**ERP29 Endoplasmic reticulum resident protein 29, Equus caballus [A0A9L0RSF5]**

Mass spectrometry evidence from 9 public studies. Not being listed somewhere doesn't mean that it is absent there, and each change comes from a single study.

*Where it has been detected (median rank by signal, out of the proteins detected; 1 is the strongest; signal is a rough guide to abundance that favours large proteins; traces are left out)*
- yolk sac fluid; rank 95 of 660 (1 study)
- myofibroblasts; rank 360 of 3200 (1 study)
- articular cartilage; rank 350 of 3000 (1 study)
- common digital extensor tendon; rank 520 of 3800 (1 study)
- endometrium; rank 390 of 2000 (1 study)
- superficial digital flexor tendon; rank 670 of 4600 (1 study)
- deep digital flexor tendon; rank 620 of 3900 (1 study)
- dental pulp; rank 320 of 880 (1 study)
- right ventricle; rank 1400 of 4600 (1 study)
- left atrium; rank 1300 of 3100 (3 studies, 900 to 1800)
- right atrium; rank 1500 of 3900 (2 studies, 1400 to 1600)
- left ventricle; rank 1600 of 3600 (2 studies, 1300 to 1800)